# Schizosaccharomyces pombe SPAC3C7.04 Uncharacterized transcriptional regulatory protein C3C7.04

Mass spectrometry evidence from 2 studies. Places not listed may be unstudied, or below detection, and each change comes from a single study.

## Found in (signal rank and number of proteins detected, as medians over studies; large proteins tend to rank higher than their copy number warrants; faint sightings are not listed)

• cultured cells  rank 2300 of 3600 (1 study)

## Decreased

• phosphate-free medium for 8 h vs before starvation [Schizosaccharomyces pombe whole-cell lysates]: 1.4×
• phosphate-free medium for 12 h vs before starvation [Schizosaccharomyces pombe whole-cell lysates]: 1.6×
• phosphate-free medium for 24 h vs before starvation [Schizosaccharomyces pombe whole-cell lysates]: 1.9×